DAP – Death associated protein in Gallus gallus

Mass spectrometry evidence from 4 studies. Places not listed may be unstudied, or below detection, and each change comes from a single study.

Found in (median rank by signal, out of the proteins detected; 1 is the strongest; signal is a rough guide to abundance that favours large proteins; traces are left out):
liver | #1100 of 5300 (1 study)
brain | #3900 of 6300 (1 study)
bursa of Fabricius (Gallus gallus with Reticuloendotheliosis virus) | #3700 of 5600 (1 study)

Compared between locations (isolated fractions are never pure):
migrasomes (trypsin) vs cell body, in Gallus gallus embryo cells: 1.6× lower (n=2)